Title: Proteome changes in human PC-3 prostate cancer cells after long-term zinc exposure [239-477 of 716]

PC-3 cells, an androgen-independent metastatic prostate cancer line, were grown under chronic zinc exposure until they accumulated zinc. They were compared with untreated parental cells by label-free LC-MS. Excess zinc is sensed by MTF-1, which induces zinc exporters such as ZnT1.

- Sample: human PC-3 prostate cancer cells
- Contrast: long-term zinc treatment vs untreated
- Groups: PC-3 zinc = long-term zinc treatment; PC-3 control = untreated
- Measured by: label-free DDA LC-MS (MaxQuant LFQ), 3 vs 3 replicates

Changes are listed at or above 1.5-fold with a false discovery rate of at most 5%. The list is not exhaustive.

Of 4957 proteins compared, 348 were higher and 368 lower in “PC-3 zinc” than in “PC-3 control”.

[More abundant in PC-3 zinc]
HOOK1 (Protein Hook homolog 1) [Q9UJC3]: 2.4-fold, 3/3 agree; LGALS3 (Galectin-3) [P17931]: 2.4-fold, 3/3 agree; CSRP2 (Cysteine and glycine-rich protein 2) [Q16527]: 2.4-fold, 3/3 agree; VMA12 (Vacuolar ATPase assembly protein VMA12) [Q8N511]: 2.4-fold, 3/3 agree; METAP2 (Methionine aminopeptidase 2) [P50579]: 2.4-fold, 3/3 agree; DHRS7 (Dehydrogenase/reductase SDR family member 7) [Q9Y394]: 2.3-fold, 3/3 agree; SIGMAR1 (Sigma non-opioid intracellular receptor 1) [Q99720]: 2.3-fold, 3/3 agree; ESRP1 (Epithelial splicing regulatory protein 1) [Q6NXG1]: 2.3-fold, 3/3 agree; COMT (Catechol O-methyltransferase) [P21964]: 2.3-fold, 3/3 agree; DHTKD1 (2-oxoadipate dehydrogenase complex component E1) [Q96HY7]: 2.3-fold, 3/3 agree; PHACTR4 (Phosphatase and actin regulator 4) [Q8IZ21]: 2.3-fold, 3/3 agree.
SRI (Sorcin) [P30626]: 2.3-fold, 3/3 agree; STAT1 (Signal transducer and activator of transcription 1-alpha/beta) [P42224]: 2.3-fold, 3/3 agree; EPS8L2 (Epidermal growth factor receptor kinase substrate 8-like protein 2) [Q9H6S3]: 2.3-fold, 3/3 agree; S100A11 (Protein S100-A11) [P31949]: 2.3-fold, 3/3 agree; PPT1 (Palmitoyl-protein thioesterase 1) [P50897]: 2.2-fold, 3/3 agree; ADD2 (Beta-adducin) [P35612]: 2.2-fold, 3/3 agree; MIA2 (Melanoma inhibitory activity protein 2) [Q96PC5]: 2.2-fold, 3/3 agree; BAIAP2L1 (BAR/IMD domain-containing adapter protein 2-like 1) [Q9UHR4]: 2.2-fold, 3/3 agree; MAL2 (Protein MAL2) [Q969L2]: 2.2-fold, 3/3 agree; CTSC (Dipeptidyl peptidase 1) [P53634]: 2.2-fold, 3/3 agree; GBP2 (Guanylate-binding protein 2) [P32456]: 2.2-fold, 3/3 agree.
YJU2 (Splicing factor YJU2) [Q9BW85]: 2.2-fold, 2/2 agree; TRMT5 (tRNA (guanine(37)-N(1))-methyltransferase) [Q32P41]: 2.2-fold, 3/3 agree; FYTTD1 (UAP56-interacting factor) [Q96QD9]: 2.2-fold, 3/3 agree; PEX16 (Peroxisomal membrane protein PEX16) [Q9Y5Y5]: 2.2-fold, 3/3 agree; ABCB8 (Mitochondrial potassium channel ATP-binding subunit) [Q9NUT2]: 2.2-fold, 3/3 agree; PXDN (Peroxidasin homolog) [Q92626]: 2.2-fold, 3/3 agree; PPIF (Peptidyl-prolyl cis-trans isomerase F, mitochondrial) [P30405]: 2.2-fold, 3/3 agree; GSTK1 (Glutathione S-transferase kappa 1) [Q9Y2Q3]: 2.2-fold, 3/3 agree; CYB5A (Cytochrome b5) [P00167]: 2.2-fold, 3/3 agree; EGFR (Epidermal growth factor receptor) [P00533]: 2.1-fold, 3/3 agree; CTSD (Cathepsin D) [P07339]: 2.1-fold, 3/3 agree.
GRB7 (Growth factor receptor-bound protein 7) [Q14451]: 2.1-fold, 3/3 agree; FTL (Ferritin light chain) [P02792]: 2.1-fold, 2/2 agree; GGCT (Gamma-glutamylcyclotransferase) [O75223]: 2.1-fold, 3/3 agree; TMX2 (Thioredoxin-related transmembrane protein 2) [Q9Y320]: 2.1-fold, 3/3 agree; BAG5 (BAG family molecular chaperone regulator 5) [Q9UL15]: 2.1-fold, 3/3 agree; TPD52L1 (Tumor protein D53) [Q16890]: 2.1-fold, 3/3 agree; PAWR (PRKC apoptosis WT1 regulator protein) [Q96IZ0]: 2.1-fold, 3/3 agree; SH2D4A (SH2 domain-containing protein 4A) [Q9H788]: 2.1-fold, 3/3 agree; TBC1D10A (TBC1 domain family member 10A) [Q9BXI6]: 2.1-fold, 3/3 agree; AFAP1 (Actin filament-associated protein 1) [Q8N556]: 2.1-fold, 3/3 agree; ACADVL (Very long-chain specific acyl-CoA dehydrogenase, mitochondrial) [P49748]: 2.1-fold, 3/3 agree.
WARS2 (Tryptophan--tRNA ligase, mitochondrial) [Q9UGM6]: 2.1-fold, 3/3 agree; NAXD (ATP-dependent (S)-NAD(P)H-hydrate dehydratase) [Q8IW45]: 2.1-fold, 3/3 agree; PROSER2 (Proline and serine-rich protein 2) [Q86WR7]: 2-fold, 3/3 agree; GNS (N-acetylglucosamine-6-sulfatase) [P15586]: 2-fold, 3/3 agree; PIGK (GPI-anchor transamidase) [Q92643]: 2-fold, 3/3 agree; PGM2L1 (Glucose 1,6-bisphosphate synthase) [Q6PCE3]: 2-fold, 3/3 agree; AMOTL2 (Angiomotin-like protein 2) [Q9Y2J4]: 2-fold, 3/3 agree; NUCKS1 (Nuclear ubiquitous casein and cyclin-dependent kinase substrate 1) [Q9H1E3]: 2-fold, 3/3 agree; REPIN1 (DNA-binding protein REPIN1) [Q9BWE0]: 2-fold, 3/3 agree; L3HYPDH (Trans-3-hydroxy-L-proline dehydratase) [Q96EM0]: 2-fold, 3/3 agree; TUBA4A (Tubulin alpha-4A chain) [P68366]: 2-fold, 3/3 agree.
KRT19 (Keratin, type I cytoskeletal 19) [P08727]: 2-fold, 3/3 agree; CLPTM1L (Lipid scramblase CLPTM1L) [Q96KA5]: 2-fold, 3/3 agree; FBP1 (Fructose-1,6-bisphosphatase 1) [P09467]: 2-fold, 3/3 agree; SDSL (Serine dehydratase-like) [Q96GA7]: 2-fold, 3/3 agree; TMUB1 (Transmembrane and ubiquitin-like domain-containing protein 1) [Q9BVT8]: 2-fold, 2/2 agree; SLFN5 (Schlafen family member 5) [Q08AF3]: 2-fold, 3/3 agree; CALU (Calumenin) [O43852]: 1.9-fold, 3/3 agree; PIGS (GPI-anchor transamidase component PIGS) [Q96S52]: 1.9-fold, 3/3 agree; CDV3 (Protein CDV3 homolog) [Q9UKY7]: 1.9-fold, 3/3 agree; FAM3C (Protein FAM3C) [Q92520]: 1.9-fold, 3/3 agree; AK4 (Adenylate kinase 4, mitochondrial) [P27144]: 1.9-fold, 3/3 agree.
RIOX2 (Ribosomal oxygenase 2) [Q8IUF8]: 1.9-fold, 3/3 agree; NEK7 (Serine/threonine-protein kinase Nek7) [Q8TDX7]: 1.9-fold, 3/3 agree; MGAT1 (Alpha-1,3-mannosyl-glycoprotein 2-beta-N-acetylglucosaminyltransferase) [P26572]: 1.9-fold, 3/3 agree; C1QBP (Complement component 1 Q subcomponent-binding protein, mitochondrial) [Q07021]: 1.9-fold, 3/3 agree; HERC4 (Probable E3 ubiquitin-protein ligase HERC4) [Q5GLZ8]: 1.9-fold, 3/3 agree; UBA5 (Ubiquitin-like modifier-activating enzyme 5) [Q9GZZ9]: 1.9-fold, 3/3 agree; SSBP1 (Single-stranded DNA-binding protein, mitochondrial) [Q04837]: 1.9-fold, 3/3 agree; INPP4A (Inositol polyphosphate-4-phosphatase type I A) [Q96PE3]: 1.9-fold, 3/3 agree; RAD50 (DNA repair protein RAD50) [Q92878]: 1.9-fold, 3/3 agree; LTV1 (Protein LTV1 homolog) [Q96GA3]: 1.9-fold, 3/3 agree; LEMD3 (Inner nuclear membrane protein Man1) [Q9Y2U8]: 1.9-fold, 3/3 agree.
RAB11FIP1 (Rab11 family-interacting protein 1) [Q6WKZ4]: 1.9-fold, 3/3 agree; ASAH1 (Acid ceramidase) [Q13510]: 1.9-fold, 3/3 agree; LRRC1 (Leucine-rich repeat-containing protein 1) [Q9BTT6]: 1.9-fold, 3/3 agree; MCCC1 (Methylcrotonoyl-CoA carboxylase subunit alpha, mitochondrial) [Q96RQ3]: 1.9-fold, 3/3 agree; TRIM56 (E3 ubiquitin-protein ligase TRIM56) [Q9BRZ2]: 1.9-fold, 3/3 agree; SLC7A5 (Large neutral amino acids transporter small subunit 1) [Q01650]: 1.9-fold, 3/3 agree; LIMA1 (LIM domain and actin-binding protein 1) [Q9UHB6]: 1.9-fold, 3/3 agree; TSR1 (Pre-rRNA-processing protein TSR1 homolog) [Q2NL82]: 1.9-fold, 3/3 agree; EGLN1 (Egl nine homolog 1) [Q9GZT9]: 1.9-fold, 3/3 agree; EPHX2 (Bifunctional epoxide hydrolase 2) [P34913]: 1.9-fold, 3/3 agree; L2HGDH (L-2-hydroxyglutarate dehydrogenase, mitochondrial) [Q9H9P8]: 1.9-fold, 3/3 agree.
GOLGA2 (Golgin subfamily A member 2) [Q08379]: 1.8-fold, 3/3 agree; TST (Thiosulfate sulfurtransferase) [Q16762]: 1.8-fold, 3/3 agree; FCSK (L-fucose kinase) [Q8N0W3]: 1.8-fold, 3/3 agree; MYO1B (Unconventional myosin-Ib) [O43795]: 1.8-fold, 3/3 agree; TAP1 (Antigen peptide transporter 1) [Q03518]: 1.8-fold, 3/3 agree; NDUFS4 (NADH dehydrogenase [ubiquinone] iron-sulfur protein 4, mitochondrial) [O43181]: 1.8-fold, 3/3 agree; RABL3 (Rab-like protein 3) [Q5HYI8]: 1.8-fold, 3/3 agree; IFI35 (Interferon-induced 35 kDa protein) [P80217]: 1.8-fold, 3/3 agree; CLUH (Clustered mitochondria protein homolog) [O75153]: 1.8-fold, 3/3 agree; ABCC3 (ATP-binding cassette sub-family C member 3) [O15438]: 1.8-fold, 3/3 agree; BET1 (BET1 homolog) [O15155]: 1.8-fold, 3/3 agree.
CGREF1 (Cell growth regulator with EF hand domain protein 1) [Q99674]: 1.8-fold, 3/3 agree; NAGK (N-acetyl-D-glucosamine kinase) [Q9UJ70]: 1.8-fold, 3/3 agree; LSM14A (Protein LSM14 homolog A) [Q8ND56]: 1.8-fold, 3/3 agree; SGPL1 (Sphingosine-1-phosphate lyase 1) [O95470]: 1.8-fold, 3/3 agree; ERAP1 (Endoplasmic reticulum aminopeptidase 1) [Q9NZ08]: 1.8-fold, 3/3 agree; CNN3 (Calponin-3) [Q15417]: 1.8-fold, 3/3 agree; VMA22 (Vacuolar ATPase assembly protein VMA22) [Q96NT0]: 1.8-fold, 3/3 agree; UGP2 (UTP--glucose-1-phosphate uridylyltransferase) [Q16851]: 1.8-fold, 3/3 agree; PLOD3 (Multifunctional procollagen lysine hydroxylase and glycosyltransferase LH3) [O60568]: 1.8-fold, 3/3 agree; DBI (Acyl-CoA-binding protein) [P07108]: 1.8-fold, 3/3 agree; PITPNA (Phosphatidylinositol transfer protein alpha isoform) [Q00169]: 1.8-fold, 3/3 agree.
DHRS7B (Dehydrogenase/reductase SDR family member 7B) [Q6IAN0]: 1.8-fold, 3/3 agree; REEP5 (Receptor expression-enhancing protein 5) [Q00765]: 1.7-fold, 3/3 agree; SSH3 (Protein phosphatase Slingshot homolog 3) [Q8TE77]: 1.7-fold, 3/3 agree; RALA (Ras-related protein Ral-A) [P11233]: 1.7-fold, 3/3 agree; PIP4K2C (Phosphatidylinositol 5-phosphate 4-kinase type-2 gamma) [Q8TBX8]: 1.7-fold, 3/3 agree; TFAM (Transcription factor A, mitochondrial) [Q00059]: 1.7-fold, 3/3 agree; Q6ZSR9 (Uncharacterized protein FLJ45252): 1.7-fold, 3/3 agree; SLC12A9 (Solute carrier family 12 member 9) [Q9BXP2]: 1.7-fold, 3/3 agree; ATP1A1 (Sodium/potassium-transporting ATPase subunit alpha-1) [P05023]: 1.7-fold, 3/3 agree.

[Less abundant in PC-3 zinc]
MRI1 (Methylthioribose-1-phosphate isomerase) [Q9BV20]: 2.5-fold, 3/3 agree; EIF2AK4 (eIF-2-alpha kinase GCN2) [Q9P2K8]: 2.5-fold, 3/3 agree; ABCD1 (ATP-binding cassette sub-family D member 1) [P33897]: 2.4-fold, 2/2 agree; PNP (Purine nucleoside phosphorylase) [P00491]: 2.4-fold, 3/3 agree; POFUT2 (GDP-fucose protein O-fucosyltransferase 2) [Q9Y2G5]: 2.4-fold, 3/3 agree; UBE2O ((E3-independent) E2 ubiquitin-conjugating enzyme) [Q9C0C9]: 2.4-fold, 3/3 agree; JMJD6 (Bifunctional arginine demethylase and lysyl-hydroxylase JMJD6) [Q6NYC1]: 2.4-fold, 3/3 agree; CAP2 (Adenylyl cyclase-associated protein 2) [P40123]: 2.4-fold, 3/3 agree; CRTAP (Cartilage-associated protein) [O75718]: 2.4-fold, 3/3 agree; NT5E (5'-nucleotidase) [P21589]: 2.4-fold, 3/3 agree; EIF4A2 (Eukaryotic initiation factor 4A-II) [Q14240]: 2.4-fold, 3/3 agree; SLC25A19 (Mitochondrial thiamine pyrophosphate carrier) [Q9HC21]: 2.4-fold, 3/3 agree; PIP4K2A (Phosphatidylinositol 5-phosphate 4-kinase type-2 alpha) [P48426]: 2.3-fold, 3/3 agree; FDXR (NADPH:adrenodoxin oxidoreductase, mitochondrial) [P22570]: 2.3-fold, 3/3 agree; USP8 (Ubiquitin carboxyl-terminal hydrolase 8) [P40818]: 2.3-fold, 3/3 agree; ANXA6 (Annexin A6) [P08133]: 2.3-fold, 3/3 agree; RBBP9 (Serine hydrolase RBBP9) [O75884]: 2.3-fold, 3/3 agree; HEATR6 (HEAT repeat-containing protein 6) [Q6AI08]: 2.3-fold, 3/3 agree; ARL2 (ADP-ribosylation factor-like protein 2) [P36404]: 2.3-fold, 3/3 agree; TCIRG1 (V-type proton ATPase 116 kDa subunit a 3) [Q13488]: 2.3-fold, 3/3 agree.
FAR1 (Fatty acyl-CoA reductase 1) [Q8WVX9]: 2.3-fold, 3/3 agree; ACSL4 (Long-chain-fatty-acid--CoA ligase 4) [O60488]: 2.3-fold, 3/3 agree; ROCK1 (Rho-associated protein kinase 1) [Q13464]: 2.3-fold, 3/3 agree; SPTLC2 (Serine palmitoyltransferase 2) [O15270]: 2.3-fold, 3/3 agree; NEK9 (Serine/threonine-protein kinase Nek9) [Q8TD19]: 2.3-fold, 3/3 agree; PANK4 (4'-phosphopantetheine phosphatase) [Q9NVE7]: 2.3-fold, 3/3 agree; VPS41 (Vacuolar protein sorting-associated protein 41 homolog) [P49754]: 2.2-fold, 3/3 agree; SH3BGRL3 (SH3 domain-binding glutamic acid-rich-like protein 3) [Q9H299]: 2.2-fold, 3/3 agree; MTM1 (Myotubularin) [Q13496]: 2.2-fold, 2/2 agree; TIMM17B (Mitochondrial import inner membrane translocase subunit Tim17-B) [O60830]: 2.2-fold, 3/3 agree; PPP1R18 (Phostensin) [Q6NYC8]: 2.2-fold, 3/3 agree; TBCD (Tubulin-specific chaperone D) [Q9BTW9]: 2.2-fold, 3/3 agree; RP2 (Protein XRP2) [O75695]: 2.2-fold, 3/3 agree; CORO1A (Coronin-1A) [P31146]: 2.2-fold, 2/2 agree; FKBP1A (Peptidyl-prolyl cis-trans isomerase FKBP1A) [P62942]: 2.2-fold, 3/3 agree; RILPL1 (RILP-like protein 1) [Q5EBL4]: 2.2-fold, 3/3 agree; NGLY1 (Peptide-N(4)-(N-acetyl-beta-glucosaminyl)asparagine amidase) [Q96IV0]: 2.2-fold, 3/3 agree; AKT2 (RAC-beta serine/threonine-protein kinase) [P31751]: 2.2-fold, 3/3 agree; NHERF1 (Na(+)/H(+) exchange regulatory cofactor NHE-RF1) [O14745]: 2.2-fold, 3/3 agree; ZFYVE19 (Abscission/NoCut checkpoint regulator) [Q96K21]: 2.2-fold, 3/3 agree.
CTSB (Cathepsin B) [P07858]: 2.2-fold, 3/3 agree; RBM3 (RNA-binding protein 3) [P98179]: 2.2-fold, 3/3 agree; TMA7/TMA7B (Translation machinery-associated protein 7) [Q9Y2S6]: 2.2-fold, 3/3 agree; TBC1D5 (TBC1 domain family member 5) [Q92609]: 2.2-fold, 3/3 agree; PML (Protein PML) [P29590]: 2.2-fold, 3/3 agree; GALK1 (Galactokinase) [P51570]: 2.2-fold, 3/3 agree; IKBIP (Inhibitor of nuclear factor kappa-B kinase-interacting protein) [Q70UQ0]: 2.2-fold, 3/3 agree; LRRC14 (Leucine-rich repeat-containing protein 14) [Q15048]: 2.1-fold, 3/3 agree; SEPTIN5 (Septin-5) [Q99719]: 2.1-fold, 3/3 agree; GULP1 (PTB domain-containing engulfment adapter protein 1) [Q9UBP9]: 2.1-fold, 2/2 agree; PAN2 (PAN2-PAN3 deadenylation complex catalytic subunit PAN2) [Q504Q3]: 2.1-fold, 3/3 agree; MYOF (Myoferlin) [Q9NZM1]: 2.1-fold, 3/3 agree; IGF2BP2 (Insulin-like growth factor 2 mRNA-binding protein 2) [Q9Y6M1]: 2.1-fold, 3/3 agree; PXN (Paxillin) [P49023]: 2.1-fold, 3/3 agree; TIMM23/TIMM23B (Mitochondrial import inner membrane translocase subunit Tim23) [O14925]: 2.1-fold, 3/3 agree; VPS39 (Vam6/Vps39-like protein) [Q96JC1]: 2.1-fold, 3/3 agree; PRPSAP1 (Phosphoribosyl pyrophosphate synthase-associated protein 1) [Q14558]: 2.1-fold, 3/3 agree; SLC16A3 (Monocarboxylate transporter 4) [O15427]: 2.1-fold, 3/3 agree; SCRN2 (Secernin-2) [Q96FV2]: 2.1-fold, 3/3 agree; SEPTIN6 (Septin-6) [Q14141]: 2.1-fold, 3/3 agree.
WDFY1 (WD repeat and FYVE domain-containing protein 1) [Q8IWB7]: 2.1-fold, 3/3 agree; GON7 (EKC/KEOPS complex subunit GON7) [Q9BXV9]: 2.1-fold, 3/3 agree; HLTF (Helicase-like transcription factor) [Q14527]: 2.1-fold, 3/3 agree; ADD3 (Gamma-adducin) [Q9UEY8]: 2.1-fold, 3/3 agree; ALAD (Delta-aminolevulinic acid dehydratase) [P13716]: 2.1-fold, 3/3 agree; EHBP1L1 (EH domain-binding protein 1-like protein 1) [Q8N3D4]: 2.1-fold, 3/3 agree; IPO4 (Importin-4) [Q8TEX9]: 2.1-fold, 3/3 agree; EEF1A2 (Elongation factor 1-alpha 2) [Q05639]: 2.1-fold, 3/3 agree; CAT (Catalase) [P04040]: 2.1-fold, 3/3 agree; RAB2B (Ras-related protein Rab-2B) [Q8WUD1]: 2-fold, 3/3 agree; NT5DC2 (5'-nucleotidase domain-containing protein 2) [Q9H857]: 2-fold, 3/3 agree; EFHD2 (EF-hand domain-containing protein D2) [Q96C19]: 2-fold, 3/3 agree; LRRC20 (Leucine-rich repeat-containing protein 20) [Q8TCA0]: 2-fold, 3/3 agree; DPP4 (Dipeptidyl peptidase 4) [P27487]: 2-fold, 3/3 agree; SPATA20 (Spermatogenesis-associated protein 20) [Q8TB22]: 2-fold, 3/3 agree; MTFR1L (Mitochondrial fission regulator 1-like) [Q9H019]: 2-fold, 3/3 agree; PFN2 (Profilin-2) [P35080]: 2-fold, 3/3 agree; OPA1 (Dynamin-like GTPase OPA1, mitochondrial) [O60313]: 2-fold, 3/3 agree; GNPDA1 (Glucosamine-6-phosphate deaminase 1) [P46926]: 2-fold, 3/3 agree; SERINC1 (Serine incorporator 1) [Q9NRX5]: 2-fold, 3/3 agree.
TUBGCP4 (Gamma-tubulin complex component 4) [Q9UGJ1]: 2-fold, 3/3 agree; SUMO2 (Small ubiquitin-related modifier 2) [P61956]: 2-fold, 3/3 agree; SEPTIN10 (Septin-10) [Q9P0V9]: 2-fold, 3/3 agree; TOMM34 (Mitochondrial import receptor subunit TOM34) [Q15785]: 2-fold, 3/3 agree; NPEPPS (Puromycin-sensitive aminopeptidase) [P55786]: 2-fold, 3/3 agree; SRR (Serine racemase) [Q9GZT4]: 2-fold, 3/3 agree; DPYSL3 (Dihydropyrimidinase-related protein 3) [Q14195]: 2-fold, 3/3 agree; HDGFL3 (Hepatoma-derived growth factor-related protein 3) [Q9Y3E1]: 2-fold, 2/2 agree; SCPEP1 (Retinoid-inducible serine carboxypeptidase) [Q9HB40]: 2-fold, 3/3 agree; ASB9 (Ankyrin repeat and SOCS box protein 9) [Q96DX5]: 2-fold, 3/3 agree; ARAP1 (Arf-GAP with Rho-GAP domain, ANK repeat and PH domain-containing protein 1) [Q96P48]: 1.9-fold, 3/3 agree; ARHGDIA (Rho GDP-dissociation inhibitor 1) [P52565]: 1.9-fold, 3/3 agree; HMGA1 (High mobility group protein HMG-I/HMG-Y) [P17096]: 1.9-fold, 3/3 agree; CAMSAP2 (Calmodulin-regulated spectrin-associated protein 2) [Q08AD1]: 1.9-fold, 3/3 agree; VPS8 (Vacuolar protein sorting-associated protein 8 homolog) [Q8N3P4]: 1.9-fold, 3/3 agree; PDLIM1 (PDZ and LIM domain protein 1) [O00151]: 1.9-fold, 3/3 agree; TKFC (Triokinase/FMN cyclase) [Q3LXA3]: 1.9-fold, 3/3 agree; GM2A (Ganglioside GM2 activator) [P17900]: 1.9-fold, 3/3 agree; B3GAT3 (Galactosylgalactosylxylosylprotein 3-beta-glucuronosyltransferase 3) [O94766]: 1.9-fold, 3/3 agree; POGLUT1 (Protein O-glucosyltransferase 1) [Q8NBL1]: 1.9-fold, 2/2 agree.
DCP1A (mRNA-decapping enzyme 1A) [Q9NPI6]: 1.9-fold, 3/3 agree; CSK (Tyrosine-protein kinase CSK) [P41240]: 1.9-fold, 3/3 agree; TP53I3 (Quinone oxidoreductase PIG3) [Q53FA7]: 1.9-fold, 3/3 agree; GLRX (Glutaredoxin-1) [P35754]: 1.9-fold, 3/3 agree; SELENOH (Selenoprotein H) [Q8IZQ5]: 1.9-fold, 3/3 agree; GSTM2 (Glutathione S-transferase Mu 2) [P28161]: 1.9-fold, 3/3 agree; PIN4 (Peptidyl-prolyl cis-trans isomerase NIMA-interacting 4) [Q9Y237]: 1.9-fold, 3/3 agree; SEPTIN9 (Septin-9) [Q9UHD8]: 1.9-fold, 3/3 agree; PTPN9 (Tyrosine-protein phosphatase non-receptor type 9) [P43378]: 1.9-fold, 3/3 agree; NANP (N-acylneuraminate-9-phosphatase) [Q8TBE9]: 1.9-fold, 2/2 agree; PEX6 (Peroxisomal ATPase PEX6) [Q13608]: 1.9-fold, 3/3 agree; FERMT2 (Fermitin family homolog 2) [Q96AC1]: 1.9-fold, 3/3 agree; FADD (FAS-associated death domain protein) [Q13158]: 1.9-fold, 3/3 agree; PRDX1 (Peroxiredoxin-1) [Q06830]: 1.9-fold, 3/3 agree; PIN1 (Peptidyl-prolyl cis-trans isomerase NIMA-interacting 1) [Q13526]: 1.9-fold, 3/3 agree; OXA1L (Mitochondrial inner membrane protein OXA1L) [Q15070]: 1.8-fold, 3/3 agree; MAP1B (Microtubule-associated protein 1B) [P46821]: 1.8-fold, 3/3 agree; ACOT7 (Cytosolic acyl coenzyme A thioester hydrolase) [O00154]: 1.8-fold, 3/3 agree; PHF6 (PHD finger protein 6) [Q8IWS0]: 1.8-fold, 3/3 agree; MYO9B (Unconventional myosin-IXb) [Q13459]: 1.8-fold, 3/3 agree.